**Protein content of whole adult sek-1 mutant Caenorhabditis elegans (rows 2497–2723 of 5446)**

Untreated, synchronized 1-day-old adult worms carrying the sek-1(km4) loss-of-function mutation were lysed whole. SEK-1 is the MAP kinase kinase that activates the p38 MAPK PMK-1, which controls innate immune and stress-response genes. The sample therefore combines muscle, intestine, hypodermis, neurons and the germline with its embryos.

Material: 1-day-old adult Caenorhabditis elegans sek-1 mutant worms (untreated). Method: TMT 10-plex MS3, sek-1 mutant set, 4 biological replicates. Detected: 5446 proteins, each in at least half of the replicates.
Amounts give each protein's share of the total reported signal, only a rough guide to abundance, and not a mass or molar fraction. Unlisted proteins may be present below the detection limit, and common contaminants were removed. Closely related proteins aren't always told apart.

symbol	protein id	name	share (ppm)
mca-3	Q95XP6	Calcium-transporting ATPase	96
rnst-2	O61887	Ribonuclease T2 protein rnst-2	96
CELE_H40L08.1	O45628	UBX domain-containing protein	96
pho-14	O17373	Intestinal acid PHOsphatase	96
unc-101	P35602	AP-1 complex subunit mu-1-I	96
CELE_ZK856.7	Q23642	Secreted protein	96
unc-26	G5ECL2	Synaptojanin	96
CELE_Y71F9AL.12	Q9N4I5	Increased recombination centers protein 6	96
dnj-25	G5EDJ6	Auxilin	96
C05C8.7	O16315	mannose-6-phosphate isomerase	96
CELE_F37C4.6	O61196	Pyridine nucleotide-disulfide oxidoreductase domain-containing protein 2	95
C02B10.4	O44444	RRM domain-containing protein	95
ZK1098.4	P34604	Translation initiation factor eIF2B subunit alpha	95
ckc-1	Q22820	Choline Kinase C	95
CELE_F25B4.7	P91270	ADP/ATP translocase	95
C55A6.12	Q5FC47	THAP4-like heme-binding beta-barrel domain-containing protein	95
unc-84	Q20745	Nuclear migration and anchoring protein unc-84	95
hrpu-1	B9WRU1	Heterogeneous nuclear RibonucleoProtein U	95
denn-4	U4PBM1	DENN domain type RAB GEF	95
tag-124	Q09524	Probable tRNA pseudouridine synthase tag-124	95
let-355	O01598	RNA helicase	95
F54A3.5	Q9N4K0	MICOS complex subunit Mic10	95
pmp-4	O45730	Peroxisomal Membrane Protein related	94
dhs-18	Q18639	DeHydrogenases, Short chain	94
CELE_F56G4.6	Q9XUY0	Rod_C domain-containing protein	94
CELE_H14N18.4	H2L0B7	Gamma-glutamyltranspeptidase 1	94
CELE_F33A8.4	O62214	CTCHY-type domain-containing protein	94
ekl-1	Q19731	Tudor domain-containing protein	94
CELE_Y12A6A.1	Q9XXJ4	TPM domain-containing protein	94
mlst-8	P91040	Mtor (MTOR) associated protein, LST8 homolog	94
tag-10	G5EG67	Protein TolB	94
Y92H12BL.1	Q8MXQ7	Threonylcarbamoyladenosine tRNA methylthiotransferase	94
lim-9	A0A0K3AQM0	LIM domain family	94
B0564.2	Q17527	Fe2OG dioxygenase domain-containing protein	94
CELE_Y39A1A.22	Q9XX10	Xenotropic and polytropic retrovirus receptor 1 homolog	94
ubc-20	Q9TZ69	UBiquitin Conjugating enzyme	94
lin-23	A0A0K3AUM4	Uncharacterized protein	94
rnp-4	Q21832	RNA-binding protein rnp-4	94
brap-2	Q95QN6	BRCA1-associated protein homolog 2	94
cest-33	Q07085	Esterase cest-33	94
zyg-12	Q23529	Zygote defective protein 12	93
B0464.6	Q03564	Uncharacterized protein B0464.6	93
cyb-1	Q10653	G2/mitotic-specific cyclin-B1	93
CELE_Y71H2AM.1	Q9BL28	Probable tRNA N6-adenosine threonylcarbamoyltransferase	93
CELE_ZC434.9	Q23318	ShKT domain-containing protein	93
haf-3	O17895	HAlF transporter (PGP related)	93
cnt-1	Q9XXH8	Arf-GAP with ANK repeat and PH domain-containing protein cnt-1	93
uba-2	Q9NAN1	SUMO-activating enzyme subunit uba-2	93
snf-3	G5EBN9	Sodium- and chloride-dependent betaine transporter	93
C05C8.2	O16311	KRR1 small subunit processome component	93
CELE_W09C5.8	Q9U329	Cytochrome c oxidase subunit 4	93
dnc-4	Q18194	DyNactin Complex component	93
brd-1	Q21209	BRCA1-associated RING domain protein 1	93
CELE_T12G3.4	Q22437	Strictosidine synthase conserved region domain-containing protein	93
daf-15	Q68TI8	DAF-15	93
mec-7	P12456	Tubulin beta-1 chain	93
max-2	G5EGQ3	Serine/threonine-protein kinase max-2	93
CELE_ZC247.1	G5EBP5	63 kDa sperm flagellar membrane protein	93
perm-2	O44145	PERMeable eggshell	93
CELE_W02H5.8	Q9N5C4	Triokinase/FMN cyclase	92
abt-4	Q9TXV8	ABC Transporter family	92
tni-1	Q20334	Troponin I 1	92
jmjc-1	O01658	Bifunctional lysine-specific demethylase and histidyl-hydroxylase NO66	92
F10E9.4	P34398	Uncharacterized protein F10E9.4	92
CELE_T02H6.11	Q9N5E4	Cytochrome b-c1 complex subunit 7	92
C25H3.8	Q18183	Uncharacterized protein	92
uso-1	G5EGG0	USO1 (Yeast transport protein) homolog	92
ubh-3	Q965V9	Ubiquitin carboxyl-terminal hydrolase	92
ZK632.2	P34648	Uncharacterized protein ZK632.2	92
nemp-1	Q19293	Nuclear envelope integral membrane protein	92
CELE_F56B3.4	H2L086	RNA polymerase II-associated protein 1 N-terminal domain-containing protein	92
CELE_F57C2.5	O62265	Strictosidine synthase conserved region domain-containing protein	92
npp-22	Q8I4N3	Nucleoporin ndc-1	92
obr-3	Q8MPR9	Oxysterol Binding protein (OSBP) Related	92
spp-10	Q18276	SaPosin-like Protein family	92
CELE_ZC449.5	Q23330	Proteoglycan 4	92
CELE_W05F2.6	Q9TYT7	RRM domain-containing protein	92
rap-2	O17599	RAP homolog (Vertebrate Rap GTPase family)	92
CELE_F40A3.6	O16266	Uncharacterized protein	91
sago-2	A0A0U1RML5	Piwi-like protein	91
CELE_Y79H2A.3	Q9U1R8	C2H2-type domain-containing protein	91
CELE_Y48G10A.1	G5EF86	S-formylglutathione hydrolase	91
CELE_F43D2.6	Q564S3	Uncharacterized protein	91
arx-2	P53489	Actin-related protein 2	91
T01D1.4	P91416	Probable inactive acireductone dioxygenase 1	91
xpd-1	Q9N3L2	XPD (Xeroderma Pigmentosum complementation group D) related	91
CELE_M01F1.4	Q5CZ47	Transmembrane protein 245	91
CELE_Y55F3BR.6	A0A1I6CMC9	SHSP domain-containing protein	91
bud-31	P34313	Protein BUD31 homolog	90
C15H9.4	Q18025	Transmembrane and coiled-coil domains protein 2	90
mrpl-10	Q21083	Mitochondrial Ribosomal Protein, Large	90
lbp-3	Q20222	Fatty acid-binding protein homolog 3	90
cri-3	Q21018	Conserved regulator of innate immunity protein 3	90
rig-3	Q18806	Neuronal immunoglobulin domain-containing protein rig-3	90
C26B9.3	Q18200	Uncharacterized protein	90
ger-1	G5EER4	GDP-L-fucose synthase	90
nkcc-1	H8ESD5	Na-K-Cl Cotransporter homolog	90
ndx-3	Q23236	Nudix hydrolase 3	90
CELE_T13G4.4	Q966F6	Hcy-binding domain-containing protein	90
CELE_D1022.4	Q18926	Dienelactone hydrolase domain-containing protein	90
nrde-3	Q21691	Nuclear RNAi defective-3 protein	90
nos-3	O62486	NanOS related	90
CELE_F18A1.7	Q19536	Chondroitin proteoglycan 4 domain-containing protein	90
erp-44.2	Q17688	Endoplasmic reticulum resident protein 44.2	90
gst-38	O45451	Glutathione S-Transferase	90
sup-17	G5EFD9	Disintegrin and metalloproteinase domain-containing protein 10 homolog	90
CELE_Y71F9AR.4	A4UZ35	BON domain-containing protein	90
lin-28	P92186	Protein lin-28	90
CELE_Y105E8A.8	Q8WQB4	WD_REPEATS_REGION domain-containing protein	90
ppk-2	Q9BL73	PIP Kinase	89
mrpl-17	Q9N3F3	Mitochondrial Ribosomal Protein, Large	89
lin-13	Q11107	Zinc finger protein lin-13	89
CELE_T21F4.1	A0A1X7RC97	Arginase	89
ccf-1	Q17345	CCR4-NOT transcription complex subunit 7	89
CELE_F31D4.9	Q9U3H4	NADH dehydrogenase [ubiquinone] 1 alpha subcomplex subunit 1	89
CELE_T20D3.6	O01257	HIG1 domain-containing protein	89
spcs-2	Q9XWW1	Signal peptidase complex subunit 2	89
sin-3	A5JYW9	Paired amphipathic helix protein sin-3	89
comt-3	Q965W3	Catechol-O-MethylTransferase family	89
CELE_Y18D10A.16	Q9XW18	Cytochrome c oxidase assembly factor 5	89
asna-1	P30632	ATPase asna-1	89
ddo-1	O45307	D-aspartate oxidase 1	89
ule-2	Q067X2	Uterine Lumin Expressed/locailized	89
CELE_T06D8.9	Q22254	Store-operated calcium entry-associated regulatory factor	89
unc-97	P50464	LIM domain-containing protein unc-97	89
ZK1127.5	Q23400	Probable RNA 3'-terminal phosphate cyclase-like protein	89
CELE_F48E3.4	Q9GPA1	Peptidase S1 domain-containing protein	89
plk-2	Q9N2L7	Serine/threonine-protein kinase plk-2	88
B0416.5	Q11073	Uncharacterized protein B0416.5	88
CELE_Y62E10A.6	Q9U1X0	NADPH:adrenodoxin oxidoreductase, mitochondrial	88
CELE_Y17G7B.17	Q9XXH7	Myeloid leukemia factor	88
CELE_F48C1.6	O01572	OCIA domain-containing protein	88
tag-96	O01969	Galactokinase	88
vps-37	O44158	Related to yeast Vacuolar Protein Sorting factor	88
klp-15	P91400	Kinesin-like protein	88
nft-1	O76463	Nitrilase and fragile histidine triad fusion protein NitFhit	88
C44H4.4	G5EE16	Chorein N-terminal domain-containing protein	88
pssy-1	Q09643	PhosphatidylSerine SYnthase	88
gfi-2	Q95ZS1	GEI-4 (Four) Interacting protein	88
C52B9.4	Q22938	GOST seven transmembrane domain-containing protein	88
strl-1	O17883	Steroidogenic acute regulatory-like protein 1	88
trap-3	Q95XS1	TRanslocon-Associated Protein	88
mpz-1	G5ECZ8	Multiple PDZ domain protein	88
skat-1	P34479	Probable amino acid transporter skat-1	88
pinn-1	Q9N492	Peptidyl-prolyl cis-trans isomerase	88
CELE_H20J04.6	Q9N5M3	Transmembrane protein 222	88
CELE_R07E4.3	Q21817	Cytochrome b-c1 complex subunit 8	88
daz-1	Q20870	DAZ protein 1	87
mat-2	O18191	Anaphase-promoting complex subunit 1	87
C10C5.4	Q17899	Aminoacylase	87
C44C10.9	A4UVK2	CX domain-containing protein	87
ubc-25	Q93571	Ubiquitin-conjugating enzyme E2 25	87
aagr-1	Q19004	Acid Alpha Glucosidase Relate	87
lonp-2	Q9XW87	Lon protease homolog 2, peroxisomal	87
mbk-1	Q8WQL7	Dual specificity tyrosine-phosphorylation-regulated kinase mbk-1	87
mrpl-47	Q2L6V2	Mitochondrial Ribosomal Protein, Large	87
asp-14	Q94271	ASpartyl Protease	87
CELE_K07C5.3	Q21275	PARP-type domain-containing protein	87
grd-14	O02153	GRounDhog (Hedgehog-like family)	87
cyp-29a2	G5EC97	CYtochrome P450 family	87
epg-7	Q22342	Ectopic P Granules	87
gld-3	Q95ZK7	Defective in germ line development protein 3	87
CELE_F33G12.3	Q19987	DUF1308 domain-containing protein	87
rad-51	Q95Q25	DNA repair protein RAD51 homolog	87
cec-3	P45968	Chromo domain-containing protein cec-3	87
CELE_W02D7.4	O17525	aralkylamine N-acetyltransferase	87
mpc-2	O01578	Probable mitochondrial pyruvate carrier 2	87
tgt-2	Q9NEU3	Queuine tRNA-ribosyltransferase accessory subunit 2	87
prmt-9	O02325	PRotein arginine MethylTransferase	86
jac-1	A0A078BS85	Juxtamembrane domain-Associated Catenin	86
mrpl-23	Q9GYS9	Large ribosomal subunit protein uL23m	86
gip-2	G5EF84	Gamma-tubulin interacting protein 2	86
mog-1	P34498	Probable pre-mRNA-splicing factor ATP-dependent RNA helicase mog-1	86
osm-11	O45346	Notch ligand osm-11	86
ttr-35	Q19694	TransThyretin-Related family domain	86
clp-7	Q9N4B1	CaLPain family	86
nasp-1	Q17886	Protein NASP homolog 1	86
eif-2bbeta	Q9XWD5	Eukaryotic Initiation Factor	86
hmp-2	H2L2I2	HuMPback (Dorsal lumps)	86
CELE_Y71H2B.2	Q9N4E8	Phosphorylated adapter RNA export protein	86
B0035.3	Q17432	Macro domain-containing protein	86
rps-10	O01869	Ribosomal Protein, Small subunit	86
C05D2.8	O45136	DUF3598 domain-containing protein	86
CELE_ZK742.4	Q23091	NADH:flavin oxidoreductase/NADH oxidase N-terminal domain-containing protein	85
eat-17	S6F527	Rab GTPase-activating protein eat-17	85
C50D2.8	Q8ITY5	Luc7-like protein 3	85
CELE_F25H9.7	P91989	Succinate dehydrogenase assembly factor 3	85
copz-1	O17901	Probable coatomer subunit zeta	85
cyp-37a1	Q9XVA6	CYtochrome P450 family	85
CELE_T10F2.2	Q10050	Mitochondrial ornithine transporter 1	85
mex-1	G5ECB9	C3H1-type domain-containing protein	85
chd-1	O17909	Chromodomain and Helicase Domain protein	85
unc-60	Q07749	Actin-depolymerizing factor 2, isoform c	85
algn-11	P53993	GDP-Man:Man(3)GlcNAc(2)-PP-Dol alpha-1,2-mannosyltransferase	85
eif-2Bgamma	P80361	Translation initiation factor eIF2B subunit gamma	85
CELE_Y44A6D.2	Q9XXE2	Antitoxin	85
CELE_ZK154.1	Q94312	Apple domain-containing protein	85
decr-1.3	Q22230	Probable 2,4-dienoyl-CoA reductase 3 [(3E)-enoyl-CoA-producing]	85
CELE_Y69A2AR.28	Q95XH0	PEST proteolytic signal-containing nuclear protein	85
CELE_H14E04.2	H2L0A6	Winged helix-turn-helix domain-containing protein	85
CELE_F37C12.1	Q20124	Splicing factor YJU2	85
ipp-5	Q17848	Probable type I inositol 1,4,5-trisphosphate 5-phosphatase	84
C50D2.9	Q8ITY6	[acyl-carrier-protein] S-malonyltransferase	84
cka-1	B3GWD5	Choline Kinase A	84
clec-71	Q9N3W9	C-type LECtin	84
pfs-2	U4PCM1	pre-mRNA 3' end processing protein pfs-2	84
ncap-1	Q9N489	NeCAP (NECAP) endocytosis associated protein homolog	84
sec-12	Q21115	Yeast SEC homolog	84
pkc-2	G8JY36	Protein kinase C	84
egl-8	A0A0K3AS71	Phosphoinositide phospholipase C	84
cyk-3	Q8WT44	Ubiquitin carboxyl-terminal hydrolase cyk-3	84
anmt-2	Q20308	Amine N-MethylTransferase	84
gly-9	Q9U2C4	Probable N-acetylgalactosaminyltransferase 9	84
hda-1	O17695	Histone deacetylase 1	84
CELE_K07C5.2	Q21274	NADP-dependent oxidoreductase domain-containing protein	84
madd-3	G5EDB2	Probable dual specificity protein kinase madd-3	84
repo-1	Q19335	REversed POlarity in early embryos	84
CELE_F28C6.8	I2HA91	Phosphatidylglycerophosphatase and protein-tyrosine phosphatase 1	84
CELE_Y52B11A.3	Q9XWF1	Cytochrome-b5 reductase	83
exo-3	G5EBR7	DNA-(apurinic or apyrimidinic site) lyase	83
inx-16	O61787	Innexin-16	83
smu-2	Q9N4U5	Smu-2 suppressor of mec-8 and unc-52 protein	83
CELE_F29C4.2	O76367	Mitochondrial cytochrome c oxidase subunit VIc/VIIs domain-containing protein	83
lpd-3	A0A0K3AWP8	LiPid Depleted	83
C05D9.3	Q9GYK2	Uncharacterized integrin beta-like protein C05D9.3	83
scav-3	Q9XTT3	SCAVenger receptor (CD36 family) related	83
atg-3	Q9N369	Autophagy-related protein 3	83